## CHGB, Secretogranin-1 in Macaca mulatta

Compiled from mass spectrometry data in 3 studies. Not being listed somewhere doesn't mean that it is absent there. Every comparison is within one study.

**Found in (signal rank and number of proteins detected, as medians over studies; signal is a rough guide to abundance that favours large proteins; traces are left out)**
adrenal gland: no. 12 of 7100 (1 study)
cerebrospinal fluid: no. 12 of 750 (1 study)
hypothalamus: no. 790 of 6100 (1 study)
frontal pole: no. 1300 of 6000 (1 study)
superior temporal gyrus: no. 1300 of 6000 (1 study)
supramarginal gyrus: no. 1500 of 6200 (1 study)
duodenum: no. 2000 of 5900 (1 study)
pancreas: no. 2000 of 5300 (1 study)
uterus: no. 2300 of 4800 (1 study)
ileocecum: no. 2600 of 5300 (1 study)
stomach: no. 3400 of 6600 (1 study)
hippocampus: no. 3900 of 5800 (1 study)

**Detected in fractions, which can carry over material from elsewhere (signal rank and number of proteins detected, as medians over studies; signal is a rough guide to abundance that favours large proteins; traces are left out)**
prefrontal cortex, heat-stable fraction: no. 140 of 1200 (1 study)